== Methyltransferase (BT_0853) in Bacteroides thetaiotaomicron ==

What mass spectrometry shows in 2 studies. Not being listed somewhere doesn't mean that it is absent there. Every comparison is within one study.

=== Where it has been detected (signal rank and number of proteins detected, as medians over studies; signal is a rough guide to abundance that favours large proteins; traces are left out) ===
- cultured cells — rank 1100 of 2000 (1 study)
- cultured cells (Bacteroides thetaiotaomicron with Agathobacter rectalis) — rank 1200 of 2000 (1 study)

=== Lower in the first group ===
- rokA (glucokinase) deletion vs wild type — whole cells of Bacteroides thetaiotaomicron VPI-5482 — quantified only in wild type (n=5)